THBS4 – Thrombospondin 4 in Sus scrofa

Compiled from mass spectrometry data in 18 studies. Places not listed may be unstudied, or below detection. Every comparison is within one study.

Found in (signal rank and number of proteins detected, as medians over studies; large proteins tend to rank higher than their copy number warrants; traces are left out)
granulosa cells  rank 170 of 3100 (1 study)
blood plasma  rank 150 of 1000 (1 study)
cerebrospinal fluid  rank 150 of 740 (1 study)
longissimus dorsi muscle  rank 530 of 5100 (1 study)
blood serum  rank 180 of 320 (1 study)
articular cartilage  rank 340 of 520 (1 study)
skeletal muscle  rank 890 of 3000 (1 study)
fermented sausage (Sus scrofa with Lactococcus lactis)  rank 710 of 1900 (1 study)
lung  rank 2300 of 6100 (1 study)
left ventricle  rank 2200 of 5000 (1 study)
pancreas  rank 2500 of 6000 (1 study)
right ventricle  rank 2400 of 5000 (1 study)
left atrium  rank 2700 of 5200 (1 study)
pituitary gland  rank 3300 of 6400 (1 study)
right atrium  rank 3200 of 5200 (1 study)
anterior pituitary cells  rank 4100 of 6400 (1 study)
liver  rank 3900 of 5600 (1 study)

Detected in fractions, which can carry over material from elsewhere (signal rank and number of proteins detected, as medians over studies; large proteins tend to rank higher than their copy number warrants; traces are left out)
heart, extracellular matrix  rank 84 of 530 (1 study)
blood serum, depleted of abundant proteins  rank 110 of 390 (1 study)
blood plasma, depleted of abundant proteins  rank 320 of 1100 (1 study)

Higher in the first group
blood plasma of female Yorkshire pigs depleted of abundant proteins, 36 h into the experiment | abdominal sepsis with early APRV vs sham laparotomy | 2.5-fold (n=4)
skeletal muscle (tibialis cranialis) of 3.5-month-old pigs | Duchenne muscular dystrophy model (DMD exon 52 deletion) vs wild type | 8.9-fold (n=3)

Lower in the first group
backfat of Ningxiang barrow pigs | 240 days vs 60 days of age | 2-fold (n=3)
longissimus dorsi muscle of small-body Lijiang pigs | 6 months vs 0 months old, small-body Lijiang pigs | 4-fold (n=3)

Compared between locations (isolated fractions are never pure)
heart tissue biopsies of pigs | right atrium vs right ventricle | 2.3-fold lower (n=3)